== Proteome of human naive pluripotent stem cells cultured 72 h in N2B27 medium (trophectoderm assay control) [1-375 of 8638] ==

Human naive pluripotent stem cells were plated in naive-maintenance medium and then switched to plain N2B27 basal medium for three days. This is the no-DMSO control arm of a 2D assay in which 2% DMSO drives the cells toward trophectoderm, the epithelium that forms the outer layer of the blastocyst. Whole-cell lysates were analysed by label-free data-independent proteomics.

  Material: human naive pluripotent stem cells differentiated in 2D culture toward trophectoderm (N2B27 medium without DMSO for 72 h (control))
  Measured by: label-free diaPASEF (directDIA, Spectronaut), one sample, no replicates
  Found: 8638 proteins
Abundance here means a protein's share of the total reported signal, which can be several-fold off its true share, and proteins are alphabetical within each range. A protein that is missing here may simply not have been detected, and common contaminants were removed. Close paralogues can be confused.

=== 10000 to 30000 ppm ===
  ACTB
  H4C1

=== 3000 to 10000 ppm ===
  ALDOA
  EEF1A1
  ENO1
  H1-4
  H2AC11/H2AC12/H2AC14
  H2BC12L
  H3C15
  HNRNPA1
  HNRNPA2B1
  HNRNPC
  HSP90AA1
  HSP90AB1
  HSPA1A/HSPA1B
  HSPA2
  HSPA8
  HSPE1
  KRT18
  KRT7
  KRT8
  LCP1
  LDHA
  LDHB
  PFN1
  PKM
  PPIA
  PRDX1
  RPS27A
  TUBA1B
  TUBB
  TUBB2A
  TUBB4B

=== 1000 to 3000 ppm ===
  ACTA2
  ACTN4
  ANXA2
  ANXA5
  ARF3
  ATP5F1A
  ATP5F1B
  CCT2
  CCT3
  CCT4
  CCT6A
  CCT8
  CFL1
  CLIC1
  DDX39B
  DDX5
  DHX9
  EEF1G
  EEF2
  EIF4A1
  EIF5A
  ENO3
  EPPK1
  EZR
  FABP5
  FASN
  FKBP4
  FSCN1
  GAPDH
  GAPDHS
  GPI
  GSTP1
  H1-5
  H2AZ1/H2AZ2
  HMGA1
  HMGB1
  HNRNPA3
  HNRNPD
  HNRNPDL
  HNRNPF
  HNRNPH1
  HNRNPK
  HNRNPM
  HNRNPU
  HSP90AB3P
  HSP90B1
  HSPA4
  HSPA5
  HSPA9
  HSPB1
  HSPD1
  IDH1
  KHSRP
  KRT19
  LMNB1
  MDH1
  MDH2
  MYH9
  NCL
  NLRP2
  NME2
  NONO
  NPM1
  PA2G4
  PABPC1
  PAICS
  PARK7
  PARP1
  PCBP1
  PCBP2
  PDIA3
  PDIA6
  PEBP1
  PGAM1
  PGD
  PGK1
  PHB1
  PHB2
  POTEI
  PPIB
  PRDX6
  PTGES3
  RACK1
  RAN
  RBMX
  RCC2
  RDX
  RPL10
  RPL10A
  RPL11
  RPL12
  RPL13
  RPL13A
  RPL14
  RPL15
  RPL17
  RPL18
  RPL18A
  RPL22
  RPL23
  RPL23A
  RPL24
  RPL26
  RPL27
  RPL27A
  RPL28
  RPL3
  RPL30
  RPL31
  RPL34
  RPL35
  RPL35A
  RPL36
  RPL4
  RPL5
  RPL6
  RPL7
  RPL7A
  RPL8
  RPLP0
  RPS10
  RPS11
  RPS12
  RPS13
  RPS14
  RPS15A
  RPS16
  RPS18
  RPS19
  RPS2
  RPS21
  RPS23
  RPS25
  RPS26
  RPS28
  RPS3
  RPS3A
  RPS4X
  RPS5
  RPS6
  RPS7
  RPS8
  RPS9
  RPSA
  SERPINB9
  SERPINH1
  SET
  SFPQ
  SLC25A5
  SMCHD1
  SRSF1
  SRSF3
  STIP1
  STMN1
  SUB1
  SYNCRIP
  TAGLN2
  TALDO1
  TCP1
  TKT
  TPI1
  TRAP1
  TRIM28
  TUBA8
  TUFM
  UGP2
  VCP
  VDAC2
  XRCC5
  XRCC6
  YWHAB
  YWHAZ

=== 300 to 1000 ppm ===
  AARS1
  ACLY
  ACTN1
  ACTN2
  AHCY
  AKAP12
  ANXA3
  ANXA6
  APOE
  ARF4
  ARHGDIA
  ARPC4
  ATIC
  ATP1A3
  BSG
  CACYBP
  CALR
  CANX
  CAP1
  CAPG
  CAPZA1
  CARS1
  CBX3
  CCT5
  CCT7
  CKB
  CLTC
  CLTCL1
  CNDP2
  CSE1L
  CTSD
  DDOST
  DDX17
  DDX21
  DDX3Y
  DNMT3L
  EFTUD2
  EIF2S1
  EIF2S3
  EIF4A3
  EIF4H
  EPRS1
  ERP29
  F11R
  FAU
  FBL
  FLNA
  FLNB
  FUBP1
  FUS
  GDI2
  GFPT1
  GOT2
  GSTO1
  H1-1
  H1-3
  HMGB3
  HNRNPA0
  HNRNPAB
  HNRNPL
  HSPH1
  IGF2BP3
  ILF2
  ILF3
  KHDC1L
  KPNA2
  KPNB1
  L1TD1
  LASP1
  LIN28A
  LMNA
  LMNB2
  LRRC59
  MATR3
  MCM3
  MCM5
  MIF
  MT2A
  MYH10
  NACA
  NAP1L1
  NARS1
  NLRP7
  NOP58
  NUDC
  OAT
  PCNA
  PDHA1
  PDIA4
  PDLIM1
  PFKL
  PHGDH
  PLS3
  PRDX2
  PSAT1
  PSMA1
  PSMA4
  PSMA6
  PSMA8
  PSMB5
  PSMC3
  PSMC5
  PTBP1
  PTMA
  PYGB
  PYGM
  RAB11A
  RAB15
  RAB1B
  RAB7A
  RANBP1
  RHOC
  RPL19
  RPL21
  RPL29
  RPL32
  RPL36A
  RPL37A
  RPL38
  RPL9
  RPN1
  RPS17
  RPS20
  RPS24
  RPS27L
  RPS29
  RSL1D1
  SERBP1
  SERPINB6
  SF3B2
  SF3B3
  SLC25A3
  SLC25A6
  SLC2A1
  SLC3A2
  SNRNP70
  SNRPB
  SNRPD2
  SNRPD3
  SNRPE
  SNRPGP15/SNRPG
  SRSF2
  SRSF6
  SRSF7
  SSB
  SSRP1
  ST13
  TAF15
  TARS1
  TCEA1
  TMPO
  TRA2B
  TUBA1C
  TUBB4A
  TUBB6
  TXN
  U2AF2
  UBA1
  UBE2N
  UBE2V1
  UPP1
  VAT1
  VDAC1
  WARS1
  WDR1
  YARS1
  YBX1
  YWHAG
  YWHAH
  YWHAQ

The most abundant proteins are the usual core of a proliferating cell: histones, actin, tubulins, translation elongation factors, glycolytic enzymes and heat shock chaperones. The simple-epithelial keratins KRT7, KRT8 and KRT18 also rank high, so some epithelial character is present even without DMSO.